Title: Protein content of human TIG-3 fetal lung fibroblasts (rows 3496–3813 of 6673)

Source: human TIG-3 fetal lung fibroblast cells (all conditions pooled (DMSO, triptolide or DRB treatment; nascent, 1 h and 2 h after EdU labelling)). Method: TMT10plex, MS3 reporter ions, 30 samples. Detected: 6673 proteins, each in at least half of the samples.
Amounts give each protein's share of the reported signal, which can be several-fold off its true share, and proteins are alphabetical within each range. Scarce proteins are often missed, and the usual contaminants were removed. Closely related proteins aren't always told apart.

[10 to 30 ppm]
- A8K3S1, Glucosamine-6-phosphate isomerase
- ABHD14B
- ACBD5
- ACP1
- ACTR1B
- ADAMTS1
- ADK
- AK5
- AKAP1
- ANAPC16
- ANKRD52
- ANO10
- AP3S1
- APCDD1L
- ARAP3
- ARB2A
- ATE1
- ATF1
- ATF7IP
- ATG2B
- ATG4B
- BEND3
- BRAT1
- BRD9
- BRIP1
- BRPF1
- BST1
- BTF3L4
- C19orf47
- CANT1
- CASP2
- CASP6
- CBFB
- CBL
- CCDC9B
- CCM2
- CCNH
- CDC20
- CDK6
- CDR2
- CENPL
- CEP290
- CEP43
- CEPT1
- CERS2
- CETN2
- CHLSN
- CHMP1A
- CHMP2A
- CIAO1
- CIC
- CLEC11A
- CNOT11
- COL5A2
- COL7A1
- COPS3
- COPZ2
- CORO7
- CRABP2
- CRPF46
- CTDP1
- CUTA
- CWF19L2
- CXXC1
- CYTH2
- DAP
- DCP1B
- DERL1
- DPF3
- DSN1
- ECD
- EIF2B5
- ELP2
- ELP4
- EML1
- EMSY
- EPB41L5
- EPN2
- EYA3
- FADD
- FAM111A
- FAM120C
- FAM83D
- FAT4
- FBXW11/BTRC
- FCHSD2
- FIBP
- FNBP1L
- FSTL1
- FTH1
- GABPB1
- GALNT1
- GAS6
- GATAD1
- GATD1
- GCFC2
- GID8
- GINS4
- GLI2
- GMFB
- GNA13
- GOLGA1
- GPR176
- GSDME
- GSE1
- GSTM3
- GTF2H4
- HEATR5A
- HECTD3
- HIC1
- HMCES
- HMGCL
- HMGXB4
- HMOX1
- HMOX2
- HSP90AB4P
- I6TRR8, non-specific serine/threonine protein kinase
- IDI1
- INTS12
- INTS14
- INTS2
- INTS5
- IRF2BP1
- ISG15
- ISOC1
- ITGA4
- KAT14
- KCMF1
- KDM1B
- KDM4A
- KHDC4
- KIF7
- KLHL9/KLHL13
- KPNA6
- KTI12
- LETM1
- LIMD1
- LLPH
- LMCD1
- LNPEP
- LOX
- LPCAT1
- LRRC42
- LZIC
- LZTFL1
- LZTR1
- LZTS2
- MB21D2
- MEIS1/MEIS2
- MFN1
- MINK1
- MLLT1
- MME
- MMTAG2
- MRPL14
- MRPL2
- MRPL22
- MRPL47
- MRPS18A
- MRPS33
- MSANTD2
- MTA3
- MTMR2
- MTX3
- NAA16
- NAA40
- NBEAL1
- NCBP2
- NCBP3
- NCKIPSD
- NDUFA13
- NDUFB3
- NFXL1
- NIN
- NIPSNAP2
- NLN
- NR2C2
- NSD1
- NSL1
- NSMCE2
- NUDT16L1
- NUDT5
- NUP35
- OAS3
- OAT
- ORC1
- OTUD7B
- PACSIN3
- PARP2
- PAXIP1
- PCDHGB5
- PCYT2
- PDE1C
- PDGFRA
- PDLIM2
- PEF1
- PGM2
- PHLDA1
- PIGK
- PIKFYVE
- PINX1
- PIP4K2B
- POC5
- POGLUT1
- POGLUT2
- POLD2
- POLR3E
- POP4
- PPIF
- PPIL3
- PPP4C
- PPP4R3B
- PREPL
- PRKAB1
- PRKRIP1
- PRR12
- PRR14
- PSAP
- PTMS
- PUS1
- PYCR2
- Q96DP0, cDNA FLJ31479 fis, clone NT2NE2001634, moderately similar to NADH-UBIQUINONE OXIDOREDUCTASE 9 KD SUBUNIT
- RAB43
- RABGGTB
- RABL3
- RASA4/RASA4B
- RASSF8
- RBM33
- RC3H1
- RCN3
- RGS10
- RIGI
- RIPK2
- RMC1
- RPL22
- RPUSD2
- RRAGA
- RRP36
- RSPRY1
- SAP30
- SCARA3
- SCFD2
- SDC1
- SEMA3C
- SENP1
- SFXN1
- SH3BGRL3
- SHFL
- SHOC2
- SLC25A22
- SLC7A1
- SLX9
- SMC1B
- SMG9
- SMN1
- SNIP1
- SNRPE
- SOD1
- SPDL1
- SPG11
- SPG21
- SPRYD7
- SRI
- STK17B
- STK26
- STK3
- SUDS3
- SYNC
- TACC2
- TAF4
- TAF5L
- TAGLN3
- TBC1D17
- TBC1D8B
- TBPL1
- TBX2
- TCF12
- TGFBRAP1
- TJAP1
- TM9SF3
- TMCO3
- TMED4
- TMX4
- TOR4A
- TP53
- TPBG
- TPM2
- TPP1
- TRIM65
- TRUB1
- TTC4
- TTI1
- TTLL12
- TUSC3
- TXLNG
- UBA5
- UBE2S
- UBR7
- UCK2
- UMPS
- UQCRB
- USP19
- VCAN
- VPS36
- VPS72
- WDR37
- WDR76
- YAP1
- YEATS4
- ZDHHC5
- ZFHX3
- ZNF512B
- ZNF516
- ZNF618
- ZNF654
- ZNF687
- ZSWIM8
- ZZEF1